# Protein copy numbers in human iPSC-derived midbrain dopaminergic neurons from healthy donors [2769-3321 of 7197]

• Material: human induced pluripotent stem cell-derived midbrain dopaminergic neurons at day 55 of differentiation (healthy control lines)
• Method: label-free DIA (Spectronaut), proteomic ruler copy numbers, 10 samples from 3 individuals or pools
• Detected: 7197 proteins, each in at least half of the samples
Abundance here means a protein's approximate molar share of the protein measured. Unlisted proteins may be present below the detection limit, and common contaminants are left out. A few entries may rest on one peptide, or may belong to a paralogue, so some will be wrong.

gene_name	name	abundance (ppm)
PCCA	Propionyl-CoA carboxylase alpha chain, mitochondrial	17
MLF2	Myeloid leukemia factor 2	17
NEGR1	Neuronal growth regulator 1	17
NUP43	Nucleoporin Nup43	17
RECQL	ATP-dependent DNA helicase Q1	17
GIT1	ARF GTPase-activating protein GIT1	17
CHD4	Chromodomain-helicase-DNA-binding protein 4	17
U2SURP	U2 snRNP-associated SURP motif-containing protein	17
CDK2	Cyclin-dependent kinase 2	17
ZNRF2	E3 ubiquitin-protein ligase ZNRF2	17
STX5	Syntaxin-5	17
AGA	N(4)-(beta-N-acetylglucosaminyl)-L-asparaginase	17
NRCAM	Neuronal cell adhesion molecule	17
CAMLG	Guided entry of tail-anchored proteins factor CAMLG	17
CCDC47	PAT complex subunit CCDC47	17
STAU1	Double-stranded RNA-binding protein Staufen homolog 1	17
ISCA1	Iron-sulfur cluster assembly 1 homolog, mitochondrial	17
CKAP5	Cytoskeleton-associated protein 5	17
DERPC	Decreased expression in renal and prostate cancer protein	17
DKK3	Dickkopf-related protein 3	17
WIPF2	WAS/WASL-interacting protein family member 2	17
UBE3A	Ubiquitin-protein ligase E3A	17
FOXRED1	FAD-dependent oxidoreductase domain-containing protein 1	17
TXNL4B	Thioredoxin-like protein 4B	17
ARFIP2	Arfaptin-2	17
DYNLT2B	Dynein light chain Tctex-type protein 2B	17
MTSS2	Protein MTSS 2	17
SPG21	Maspardin	17
KATNA1	Katanin p60 ATPase-containing subunit A1	17
FHIT	Bis(5'-adenosyl)-triphosphatase	17
CNN2	Calponin-2	17
SYAP1	Synapse-associated protein 1	17
AP1G2	AP-1 complex subunit gamma-like 2	17
TSSC4	U5 small nuclear ribonucleoprotein TSSC4	17
HSPA12A	Heat shock 70 kDa protein 12A	17
EXOC7	Exocyst complex component 7	17
PSEN1	Presenilin-1	17
RSRC2	Arginine/serine-rich coiled-coil protein 2	17
ACSS2	Acetyl-coenzyme A synthetase, cytoplasmic	17
NRBP2	Nuclear receptor-binding protein 2	17
GPD2	Glycerol-3-phosphate dehydrogenase, mitochondrial	17
FXN	Frataxin, mitochondrial	17
STRN3	Striatin-3	17
SC5D	Lathosterol oxidase	17
MTM1	Myotubularin	17
HDLBP	Vigilin	17
RNF214	RING finger protein 214	17
SULT4A1	Sulfotransferase 4A1	17
CSTF3	Cleavage stimulation factor subunit 3	17
SGTB	Small glutamine-rich tetratricopeptide repeat-containing protein beta	17
WNT8B	Protein Wnt-8b	17
RIMOC1	RAB7A-interacting MON1-CCZ1 complex subunit 1	17
C2orf49	Ashwin	17
ILK	Scaffold protein ILK	17
COX16	Cytochrome c oxidase assembly protein COX16 homolog, mitochondrial	17
EEFSEC	Selenocysteine-specific elongation factor	17
RABL6	Rab-like protein 6	17
NT5C3B	7-methylguanosine phosphate-specific 5'-nucleotidase	17
MINDY3	Ubiquitin carboxyl-terminal hydrolase MINDY-3	17
PPP4R2	Serine/threonine-protein phosphatase 4 regulatory subunit 2	17
NXF1	Nuclear RNA export factor 1	17
GRK2	Beta-adrenergic receptor kinase 1	17
KIAA0930	Uncharacterized protein KIAA0930	17
PNPO	Pyridoxine-5'-phosphate oxidase	17
EXOC3	Exocyst complex component 3	16
CHID1	Chitinase domain-containing protein 1	16
NHLRC2	NHL repeat-containing protein 2	16
STMN3	Stathmin-3	16
CUTC	Copper homeostasis protein cutC homolog	16
OVCA2	Esterase OVCA2	16
PIH1D1	PIH1 domain-containing protein 1	16
PRPF8	Pre-mRNA-processing-splicing factor 8	16
XPOT	Exportin-T	16
SMARCA4	SWI/SNF-related matrix-associated actin-dependent regulator of chromatin subfamily A member 4	16
MRPL35	Large ribosomal subunit protein bL35m	16
TARBP2	RISC-loading complex subunit TARBP2	16
CSNK2A1	Casein kinase II subunit alpha	16
LMCD1	LIM and cysteine-rich domains protein 1	16
BACE1	Beta-secretase 1	16
Mgu	Uroporphyrinogen-III synthase	16
GTPBP4	GTP-binding protein 4	16
DHPS	Deoxyhypusine synthase	16
REEP1	Receptor expression-enhancing protein 1	16
MBD3	Methyl-CpG-binding domain protein 3	16
MRPS18A	Large ribosomal subunit protein mL66	16
ANKFY1	Rabankyrin-5	16
OSTC	Oligosaccharyltransferase complex subunit OSTC	16
LARP1	La-related protein 1	16
CSNK1D	Casein kinase I isoform delta	16
CHCHD5	Coiled-coil-helix-coiled-coil-helix domain-containing protein 5	16
NOLC1	Nucleolar and coiled-body phosphoprotein 1	16
HS1BP3	HCLS1-binding protein 3	16
APLP1	Amyloid beta precursor like protein 1	16
PNKP	Bifunctional polynucleotide phosphatase/kinase	16
RBMXL1	RNA binding motif protein, X-linked-like-1	16
LUC7L	Putative RNA-binding protein Luc7-like 1	16
AGFG1	Arf-GAP domain and FG repeat-containing protein 1	16
GATC	Glutamyl-tRNA(Gln) amidotransferase subunit C, mitochondrial	16
USE1	Vesicle transport protein USE1	16
CTNNBIP1	Beta-catenin-interacting protein 1	16
BRSK2	Serine/threonine-protein kinase BRSK2	16
YTHDC1	YTH domain-containing protein 1	16
TRUB1	Pseudouridylate synthase TRUB1	16
BCCIP	BRCA2 and CDKN1A-interacting protein	16
TMA16	Translation machinery-associated protein 16	16
DDX3X	ATP-dependent RNA helicase DDX3X	16
PSMG2	Proteasome assembly chaperone 2	16
NUP160	Nuclear pore complex protein Nup160	16
HYI	Putative hydroxypyruvate isomerase	16
UBXN7	UBX domain-containing protein 7	16
NELFA	Negative elongation factor A	16
TTC38	Tetratricopeptide repeat protein 38	16
ACOX1	Peroxisomal acyl-coenzyme A oxidase 1	16
LLPH	Protein LLP homolog	16
GTF2B	Transcription initiation factor IIB	16
CAPS	Calcyphosin	16
CCDC71	Coiled-coil domain-containing protein 71	16
THEM6	Protein THEM6	16
MICAL1	[F-actin]-monooxygenase MICAL1	16
SLAIN2	SLAIN motif-containing protein 2	16
NUDT14	Uridine diphosphate glucose pyrophosphatase NUDT14	16
DNAJC10	DnaJ homolog subfamily C member 10	16
MAX	Protein max	16
CETN3	Centrin-3	16
PBLD	Phenazine biosynthesis-like domain-containing protein	16
MYO6	Unconventional myosin-VI	16
CCDC43	Coiled-coil domain-containing protein 43	16
ARL6IP4	ADP-ribosylation factor-like protein 6-interacting protein 4	16
HCFC1	Host cell factor 1	16
PYGL	Glycogen phosphorylase, liver form	16
TXLNA	Alpha-taxilin	16
EMC3	ER membrane protein complex subunit 3	16
PLOD2	Procollagen-lysine,2-oxoglutarate 5-dioxygenase 2	16
EIF4G1	Eukaryotic translation initiation factor 4 gamma 1	16
NME7	Nucleoside diphosphate kinase homolog 7	16
DNAJA3	DnaJ homolog subfamily A member 3, mitochondrial	16
WRNIP1	ATPase WRNIP1	16
MGMT	Methylated-DNA--protein-cysteine methyltransferase	16
PIGS	GPI-anchor transamidase component PIGS	16
STXBP3	Syntaxin-binding protein 3	16
ACBD7	Acyl-CoA-binding domain-containing protein 7	16
ATL2	Atlastin-2	16
WASHC3	WASH complex subunit 3	16
PPIL4	Peptidyl-prolyl cis-trans isomerase-like 4	16
SCG2	Secretogranin-2	16
MAVS	Mitochondrial antiviral-signaling protein	16
YAP1	Transcriptional coactivator YAP1	16
C8orf33	UPF0488 protein C8orf33	16
NUP50	Nuclear pore complex protein Nup50	16
RABGGTB	Geranylgeranyl transferase type-2 subunit beta	16
METAP1	Methionine aminopeptidase 1	16
ASDURF	ASNSD1 upstream open reading frame protein	16
DERA	Deoxyribose-phosphate aldolase	16
GSDME	Gasdermin-E	16
PRPF3	U4/U6 small nuclear ribonucleoprotein Prp3	15
ZSCAN18	Zinc finger and SCAN domain-containing protein 18	15
MRPS27	Small ribosomal subunit protein mS27	15
ZC3H15	Zinc finger CCCH domain-containing protein 15	15
SMYD3	Histone-lysine N-methyltransferase SMYD3	15
CRELD2	Protein disulfide isomerase CRELD2	15
SIRT3	NAD-dependent protein deacetylase sirtuin-3, mitochondrial	15
GIT2	ARF GTPase-activating protein GIT2	15
SMN1	Survival motor neuron protein	15
GSKIP	GSK3B-interacting protein	15
LCLAT1	Lysocardiolipin acyltransferase 1	15
GRIPAP1	GRIP1-associated protein 1	15
CXorf38	Uncharacterized protein CXorf38	15
MFF	Mitochondrial fission factor	15
ERLEC1	Endoplasmic reticulum lectin 1	15
GTF2F1	General transcription factor IIF subunit 1	15
CSNK1G3	Casein kinase I isoform gamma-3	15
SUN2	SUN domain-containing protein 2	15
YIPF6	Protein YIPF6	15
RABGAP1	Rab GTPase-activating protein 1	15
CSDC2	Cold shock domain-containing protein C2	15
FECH	Ferrochelatase, mitochondrial	15
VPS33A	Vacuolar protein sorting-associated protein 33A	15
YES1	Tyrosine-protein kinase Yes	15
NFYC	Nuclear transcription factor Y subunit gamma	15
ZFR	Zinc finger RNA-binding protein	15
TPP2	Tripeptidyl-peptidase 2	15
PRPSAP1	Phosphoribosyl pyrophosphate synthase-associated protein 1	15
SESTD1	SEC14 domain and spectrin repeat-containing protein 1	15
MTERF3	Transcription termination factor 3, mitochondrial	15
ACIN1	Apoptotic chromatin condensation inducer in the nucleus	15
CDC42EP4	Cdc42 effector protein 4	15
GLS	Glutaminase kidney isoform, mitochondrial	15
SLC7A5	Large neutral amino acids transporter small subunit 1	15
SEC23B	Protein transport protein Sec23B	15
TMLHE	Trimethyllysine dioxygenase, mitochondrial	15
SERINC1	Serine incorporator 1	15
NUDT12	NAD-capped RNA hydrolase NUDT12	15
BRD3	Bromodomain-containing protein 3	15
NUDCD3	NudC domain-containing protein 3	15
RAB3GAP2	Rab3 GTPase-activating protein non-catalytic subunit	15
VWA5A	von Willebrand factor A domain-containing protein 5A	15
TXNRD2	Thioredoxin reductase 2, mitochondrial	15
RBM12B	RNA-binding protein 12B	15
CBX8	Chromobox protein homolog 8	15
PPFIBP1	Liprin-beta-1	15
EGLN1	Egl nine homolog 1	15
CASTOR2	Cytosolic arginine sensor for mTORC1 subunit 2	15
PIGU	GPI-anchor transamidase component PIGU	15
NSUN2	RNA cytosine C(5)-methyltransferase NSUN2	15
PTBP3	Polypyrimidine tract-binding protein 3	15
FHL3	Four and a half LIM domains protein 3	15
PSMG4	Proteasome assembly chaperone 4	15
SCO1	Protein SCO1 homolog, mitochondrial	15
CCDC50	Coiled-coil domain-containing protein 50	15
ISG15	Ubiquitin-like protein ISG15	15
BMI1	Polycomb complex protein BMI-1	15
EPN1	Epsin-1	15
FAM174B	Membrane protein FAM174B	15
PCID2	PCI domain-containing protein 2	15
IFT25	Intraflagellar transport protein 25 homolog	15
C2CD4C	C2 calcium-dependent domain-containing protein 4C	15
DDI2	Protein DDI1 homolog 2	15
TSTD1	Thiosulfate:glutathione sulfurtransferase	15
RING1	E3 ubiquitin-protein ligase RING1	15
AP3S2	AP-3 complex subunit sigma-2	15
RAB28	Ras-related protein Rab-28	15
NUP58	Nucleoporin p58/p45	15
CAST	Calpastatin	15
AMER2	APC membrane recruitment protein 2	15
RNASEH2C	Ribonuclease H2 subunit C	15
EXOC5	Exocyst complex component 5	15
EXOSC3	Exosome complex component RRP40	15
CNOT9	CCR4-NOT transcription complex subunit 9	15
PAAF1	Proteasomal ATPase-associated factor 1	15
YIF1A	Protein YIF1A	15
HK2	Hexokinase-2	15
ATXN2L	Ataxin-2-like protein	15
ZCCHC17	Zinc finger CCHC domain-containing protein 17	15
CEP170	Centrosomal protein of 170 kDa	15
DNASE2	Deoxyribonuclease-2-alpha	15
CAAP1	Caspase activity and apoptosis inhibitor 1	15
CERS2	Ceramide synthase 2	15
KRT19	Keratin, type I cytoskeletal 19	15
TACO1	Translational activator of cytochrome c oxidase 1	15
DHRS1	Dehydrogenase/reductase SDR family member 1	15
SRGAP3	SLIT-ROBO Rho GTPase-activating protein 3	15
PTDSS2	Phosphatidylserine synthase 2	15
COMMD3	COMM domain-containing protein 3	15
ATP6AP1	V-type proton ATPase subunit S1	14
RNF5	E3 ubiquitin-protein ligase RNF5	14
ADO	2-aminoethanethiol dioxygenase	14
P3H1	Prolyl 3-hydroxylase 1	14
SMUG1	Single-strand selective monofunctional uracil DNA glycosylase	14
SEC11C	Signal peptidase complex catalytic subunit SEC11C	14
TAB1	TGF-beta-activated kinase 1 and MAP3K7-binding protein 1	14
ASF1A	Histone chaperone ASF1A	14
RBPJ	Recombining binding protein suppressor of hairless	14
GCLC	Glutamate--cysteine ligase catalytic subunit	14
MRPS31	Small ribosomal subunit protein mS31	14
ADGRB2	Adhesion G protein-coupled receptor B2	14
ARRB1	Beta-arrestin-1	14
PDCD2L	Programmed cell death protein 2-like	14
CDC37	Hsp90 co-chaperone Cdc37	14
FIP1L1	Pre-mRNA 3'-end-processing factor FIP1	14
MSRA	Mitochondrial peptide methionine sulfoxide reductase	14
ATXN3	Ataxin-3	14
PREPL	Prolyl endopeptidase-like	14
WDR47	WD repeat-containing protein 47	14
RPL7L1	Ribosomal protein uL30-like	14
VAC14	Protein VAC14 homolog	14
NELFE	Negative elongation factor E	14
SRPRA	Signal recognition particle receptor subunit alpha	14
UBE2O	(E3-independent) E2 ubiquitin-conjugating enzyme	14
PDRG1	p53 and DNA damage-regulated protein 1	14
UFSP2	Ufm1-specific protease 2	14
NAGLU	Alpha-N-acetylglucosaminidase	14
BCAM	Basal cell adhesion molecule	14
SLC30A7	Zinc transporter 7	14
ARL10	ADP-ribosylation factor-like protein 10	14
PLRG1	Pleiotropic regulator 1	14
DARS2	Aspartate--tRNA ligase, mitochondrial	14
GPN1	GPN-loop GTPase 1	14
RRP9	U3 small nucleolar RNA-interacting protein 2	14
CARS2	Probable cysteine--tRNA ligase, mitochondrial	14
SIRT5	NAD-dependent protein deacylase sirtuin-5, mitochondrial	14
HDAC8	Histone deacetylase 8	14
MRPL14	Large ribosomal subunit protein uL14m	14
RFT1	Man(5)GlcNAc(2)-PP-dolichol translocation protein RFT1	14
ANKRD46	Ankyrin repeat domain-containing protein 46	14
SPATA33	Spermatogenesis-associated protein 33	14
TOR1AIP2	Torsin-1A-interacting protein 2	14
OSBPL2	Oxysterol-binding protein-related protein 2	14
CERS5	Ceramide synthase 5	14
ARFGAP3	ADP-ribosylation factor GTPase-activating protein 3	14
EIF1AD	Probable RNA-binding protein EIF1AD	14
TNPO3	Transportin-3	14
MTMR1	Phosphatidylinositol-3-phosphate phosphatase MTMR1	14
CTSA	Lysosomal protective protein	14
NIFK	MKI67 FHA domain-interacting nucleolar phosphoprotein	14
GOLT1B	Vesicle transport protein GOT1B	14
RNF167	E3 ubiquitin-protein ligase RNF167	14
RAB3GAP1	Rab3 GTPase-activating protein catalytic subunit	14
CCDC22	Coiled-coil domain-containing protein 22	14
PSME3	Proteasome activator complex subunit 3	14
KIF21A	Kinesin-like protein KIF21A	14
SMC1A	Structural maintenance of chromosomes protein 1A	14
ACBD6	Acyl-CoA-binding domain-containing protein 6	14
SNTB1	Beta-1-syntrophin	14
XRN2	5'-3' exoribonuclease 2	14
BTBD17	BTB/POZ domain-containing protein 17	14
TMEM179B	Transmembrane protein 179B	14
CDC26	Anaphase-promoting complex subunit CDC26	14
ARFRP1	ADP-ribosylation factor-related protein 1	14
LPP	Lipoma-preferred partner	14
NRBP1	Nuclear receptor-binding protein	14
CYRIA	CYFIP-related Rac1 interactor A	14
MRPL30	Large ribosomal subunit protein uL30m	14
EXOSC9	Exosome complex component RRP45	14
MYT1L	Myelin transcription factor 1-like protein	14
AKAP12	A-kinase anchor protein 12	14
SART1	U4/U6.U5 tri-snRNP-associated protein 1	14
C1orf122	Uncharacterized protein C1orf122	14
TMEM98	Transmembrane protein 98	14
PEG10	Retrotransposon-derived protein PEG10	14
MAPKAPK2	MAP kinase-activated protein kinase 2	14
GMPPA	Mannose-1-phosphate guanylyltransferase regulatory subunit alpha	14
RBM24	RNA-binding protein 24	14
NUMA1	Nuclear mitotic apparatus protein 1	14
PTGES2	Prostaglandin E synthase 2	14
COL6A1	Collagen alpha-1(VI) chain	14
GNG7	Guanine nucleotide-binding protein G(I)/G(S)/G(O) subunit gamma-7	14
PXMP2	Peroxisomal membrane protein 2	14
CFAP418	Cilia- and flagella-associated protein 418	14
BABAM1	BRISC and BRCA1-A complex member 1	14
CSTF2T	Cleavage stimulation factor subunit 2 tau variant	14
NME6	Nucleoside diphosphate kinase 6	14
EXOC1	Exocyst complex component 1	14
PRR36	Proline-rich protein 36	14
CAB39L	Calcium-binding protein 39-like	14
GNPDA2	Glucosamine-6-phosphate deaminase 2	14
TAGLN	Transgelin	14
ISCA2	Iron-sulfur cluster assembly 2 homolog, mitochondrial	14
NUMB	Protein numb homolog	14
TMEM9	Proton-transporting V-type ATPase complex assembly regulator TMEM9	14
VMA12	Vacuolar ATPase assembly protein VMA12	14
PTP4A1	Protein tyrosine phosphatase type IVA 1	14
YIF1B	Protein YIF1B	14
IFIT5	Interferon-induced protein with tetratricopeptide repeats 5	14
GLDC	Glycine dehydrogenase (decarboxylating), mitochondrial	14
MECR	Enoyl-[acyl-carrier-protein] reductase, mitochondrial	14
SLC30A9	Proton-coupled zinc antiporter SLC30A9, mitochondrial	14
ZNF766	Zinc finger protein 766	14
RFC3	Replication factor C subunit 3	13
ADAP1	Arf-GAP with dual PH domain-containing protein 1	13
PTK7	Inactive tyrosine-protein kinase 7	13
MTA1	Metastasis-associated protein MTA1	13
TCAF1	TRPM8 channel-associated factor 1	13
POLR1C	DNA-directed RNA polymerases I and III subunit RPAC1	13
POU2F2	POU domain, class 2, transcription factor 2	13
TAOK1	Serine/threonine-protein kinase TAO1	13
MATN2	Matrilin-2	13
RBM22	Pre-mRNA-splicing factor RBM22	13
GET4	Golgi to ER traffic protein 4 homolog	13
LHPP	Phospholysine phosphohistidine inorganic pyrophosphate phosphatase	13
MVB12B	Multivesicular body subunit 12B	13
GFER	FAD-linked sulfhydryl oxidase ALR	13
DLG4	Disks large homolog 4	13
SNX17	Sorting nexin-17	13
SRXN1	Sulfiredoxin-1	13
ARMC10	Armadillo repeat-containing protein 10	13
NUP88	Nuclear pore complex protein Nup88	13
ERLIN1	Erlin-1	13
GTPBP1	GTP-binding protein 1	13
TMEM192	Transmembrane protein 192	13
IDH3G	Isocitrate dehydrogenase [NAD] subunit gamma, mitochondrial	13
ARK2N	Protein ARK2N	13
STK32C	Serine/threonine-protein kinase 32C	13
GNL3	Guanine nucleotide-binding protein-like 3	13
CPSF4	Cleavage and polyadenylation specificity factor subunit 4	13
TMX2	Thioredoxin-related transmembrane protein 2	13
CNOT11	CCR4-NOT transcription complex subunit 11	13
MEAK7	MTOR-associated protein MEAK7	13
EXOC8	Exocyst complex component 8	13
NELFB	Negative elongation factor B	13
AGAP3	Arf-GAP with GTPase, ANK repeat and PH domain-containing protein 3	13
CRBN	Protein cereblon	13
FAM50A	Protein FAM50A	13
EIF2B3	Translation initiation factor eIF2B subunit gamma	13
CDKN2AIP	CDKN2A-interacting protein	13
ASH2L	Set1/Ash2 histone methyltransferase complex subunit ASH2	13
RAB13	Ras-related protein Rab-13	13
PRNP	Major prion protein	13
TBC1D24	TBC1 domain family member 24	13
STARD10	START domain-containing protein 10	13
CHERP	Calcium homeostasis endoplasmic reticulum protein	13
GABRA3	Gamma-aminobutyric acid receptor subunit alpha-3	13
PRMT2	Protein arginine N-methyltransferase 2	13
STXBP6	Syntaxin-binding protein 6	13
DUSP23	Dual specificity protein phosphatase 23	13
RFTN1	Raftlin	13
HLA-C	HLA class I histocompatibility antigen, C alpha chain	13
PELP1	Proline-, glutamic acid- and leucine-rich protein 1	13
GTF3C5	General transcription factor 3C polypeptide 5	13
AIF1L	Allograft inflammatory factor 1-like	13
SPAST	Spastin	13
EIPR1	EARP and GARP complex-interacting protein 1	13
SLC39A10	Zinc transporter ZIP10	13
ZMPSTE24	CAAX prenyl protease 1 homolog	13
RDH13	Retinol dehydrogenase 13	13
SEPTIN8	Septin-8	13
MTIF3	Translation initiation factor IF-3, mitochondrial	13
DOHH	Deoxyhypusine hydroxylase	13
RUFY1	RUN and FYVE domain-containing protein 1	13
GOLM1	Golgi membrane protein 1	13
PMM1	Phosphomannomutase 1	13
AASS	Alpha-aminoadipic semialdehyde synthase, mitochondrial	13
GRWD1	Glutamate-rich WD repeat-containing protein 1	13
MACROD2	ADP-ribose glycohydrolase MACROD2	13
CCDC92	Coiled-coil domain-containing protein 92	13
EIF2B2	Translation initiation factor eIF2B subunit beta	13
DIS3L2	DIS3-like exonuclease 2	13
CPLX2	Complexin-2	13
PTPMT1	Phosphatidylglycerophosphatase and protein-tyrosine phosphatase 1	13
MSH2	DNA mismatch repair protein Msh2	13
UGGT2	UDP-glucose:glycoprotein glucosyltransferase 2	13
MYD88	Myeloid differentiation primary response protein MyD88	13
DNAJB4	DnaJ homolog subfamily B member 4	13
SLC25A46	Mitochondrial outer membrane protein SLC25A46	13
NEDD4L	E3 ubiquitin-protein ligase NEDD4-like	13
MPLKIP	M-phase-specific PLK1-interacting protein	13
SENP3	Sentrin-specific protease 3	13
STX17	Syntaxin-17	13
PLEKHJ1	Pleckstrin homology domain-containing family J member 1	13
AGO2	Protein argonaute-2	13
RCOR3	REST corepressor 3	13
TBC1D15	TBC1 domain family member 15	13
APH1A	Gamma-secretase subunit APH-1A	13
ITSN1	Intersectin-1	13
EMG1	Ribosomal RNA small subunit methyltransferase NEP1	13
QPCTL	Glutaminyl-peptide cyclotransferase-like protein	13
JUP	Junction plakoglobin	13
TRIM3	Tripartite motif-containing protein 3	13
SURF1	Surfeit locus protein 1	13
LRRC4B	Leucine-rich repeat-containing protein 4B	13
SEC63	Translocation protein SEC63 homolog	13
MAGED4	Melanoma-associated antigen D4	13
VRK1	Serine/threonine-protein kinase VRK1	13
CASP7	Caspase-7	13
ESYT1	Extended synaptotagmin-1	13
DNAAF10	Dynein axonemal assembly factor 10	13
TIMM10B	Mitochondrial import inner membrane translocase subunit Tim10 B	13
NUP107	Nuclear pore complex protein Nup107	13
ARG2	Arginase-2, mitochondrial	13
UBE2G1	Ubiquitin-conjugating enzyme E2 G1	13
POLR3F	DNA-directed RNA polymerase III subunit RPC6	13
AAAS	Aladin	13
SLTM	SAFB-like transcription modulator	13
CTSL	Procathepsin L	13
PDCD4	Programmed cell death protein 4	13
PNPT1	Polyribonucleotide nucleotidyltransferase 1, mitochondrial	13
TLE3	Transducin-like enhancer protein 3	13
GEMIN2	Gem-associated protein 2	13
WASF2	Actin-binding protein WASF2	13
FOXK1	Forkhead box protein K1	13
CLGN	Calmegin	13
WASF1	Actin-binding protein WASF1	13
STX6	Syntaxin-6	13
MAN2B1	Lysosomal alpha-mannosidase	13
CRTC1	CREB-regulated transcription coactivator 1	13
TBCE	Tubulin-specific chaperone E	13
LAS1L	Ribosomal biogenesis protein LAS1L	13
SCRIB	Protein scribble homolog	13
PLXNB2	Plexin-B2	13
TMEM41B	Transmembrane protein 41B	13
NFASC	Neurofascin	13
DENND10	DENN domain-containing protein 10	13
ABR	Active breakpoint cluster region-related protein	13
CAMK1D	Calcium/calmodulin-dependent protein kinase type 1D	13
BRK1	Protein BRICK1	13
PPP1R21	Protein phosphatase 1 regulatory subunit 21	13
DDX39B	Spliceosome RNA helicase DDX39B	13
HAX1	HCLS1-associated protein X-1	13
UNC119B	Protein unc-119 homolog B	13
AP3B2	AP-3 complex subunit beta-2	13
B9D1	B9 domain-containing protein 1	13
MED18	Mediator of RNA polymerase II transcription subunit 18	13
RRS1	Ribosome biogenesis regulatory protein homolog	13
DDX21	Nucleolar RNA helicase 2	13
MON1B	Vacuolar fusion protein MON1 homolog B	13
PRKAA1	5'-AMP-activated protein kinase catalytic subunit alpha-1	13
HSP90AB4P	Putative heat shock protein HSP 90-beta 4	13
PDLIM1	PDZ and LIM domain protein 1	13
ARVCF	Splicing regulator ARVCF	13
ANXA4	Annexin A4	13
LIPA	Lysosomal acid lipase/cholesteryl ester hydrolase	12
BAZ1B	Tyrosine-protein kinase BAZ1B	12
ADGRG1	Adhesion G-protein coupled receptor G1	12
MEX3B	RNA-binding protein MEX3B	12
MXRA7	Matrix-remodeling-associated protein 7	12
ME1	NADP-dependent malic enzyme	12
SQLE	Squalene monooxygenase	12
SCYL1	N-terminal kinase-like protein	12
C1orf52	UPF0690 protein C1orf52	12
CHMP7	Charged multivesicular body protein 7	12
PVR	Poliovirus receptor	12
EIF2AK2	Interferon-induced, double-stranded RNA-activated protein kinase	12
HMBS	Porphobilinogen deaminase	12
DNAL1	Dynein axonemal light chain 1	12
PAF1	RNA polymerase II-associated factor 1 homolog	12
RPS19BP1	Active regulator of SIRT1	12
AIRIM	AFG2-interacting ribosome maturation factor	12
MMTAG2	Multiple myeloma tumor-associated protein 2	12
PPP1R9B	Neurabin-2	12
SYNGR2	Synaptogyrin-2	12
IQGAP1	Ras GTPase-activating-like protein IQGAP1	12
SYT4	Synaptotagmin-4	12
PPHLN1	Periphilin-1	12
TFCP2	Alpha-globin transcription factor CP2	12
ESYT2	Extended synaptotagmin-2	12
BNIP3L	BCL2/adenovirus E1B 19 kDa protein-interacting protein 3-like	12
DLGAP4	Disks large-associated protein 4	12
SPAG9	C-Jun-amino-terminal kinase-interacting protein 4	12
STRN4	Striatin-4	12
PUM2	Pumilio homolog 2	12
DDX18	ATP-dependent RNA helicase DDX18	12
THOC3	THO complex subunit 3	12
CPSF3	Cleavage and polyadenylation specificity factor subunit 3	12
RMND1	Required for meiotic nuclear division protein 1 homolog	12
CPSF2	Cleavage and polyadenylation specificity factor subunit 2	12
COMMD4	COMM domain-containing protein 4	12
SFT2D3	Vesicle transport protein SFT2C	12
CBL	E3 ubiquitin-protein ligase CBL	12
DDX46	Probable ATP-dependent RNA helicase DDX46	12
ATG3	Ubiquitin-like-conjugating enzyme ATG3	12
MTARC2	Mitochondrial amidoxime reducing component 2	12
WASF3	Actin-binding protein WASF3	12
MARK2	Serine/threonine-protein kinase MARK2	12
SDSL	Serine dehydratase-like	12
UBAC2	Ubiquitin-associated domain-containing protein 2	12
AP3D1	AP-3 complex subunit delta-1	12
PPP4R3A	Serine/threonine-protein phosphatase 4 regulatory subunit 3A	12
DNAJC12	DnaJ homolog subfamily C member 12	12
AAMP	Angio-associated migratory cell protein	12
ZNF768	Zinc finger protein 768	12
RTF1	RNA polymerase-associated protein RTF1 homolog	12
PELO	Protein pelota homolog	12
MAPKAPK5	MAP kinase-activated protein kinase 5	12
ABRAXAS2	BRISC complex subunit Abraxas 2	12
GCLM	Glutamate--cysteine ligase regulatory subunit	12
PTGFRN	Prostaglandin F2 receptor negative regulator	12
CHN1	N-chimaerin	12
CPQ	Carboxypeptidase Q	12
MARCHF5	E3 ubiquitin-protein ligase MARCHF5	12
KIFAP3	Kinesin-associated protein 3	12
RABGEF1	Rab5 GDP/GTP exchange factor	12
SPRYD7	SPRY domain-containing protein 7	12
UBE2T	Ubiquitin-conjugating enzyme E2 T	12
ZFP36L1	mRNA decay activator protein ZFP36L1	12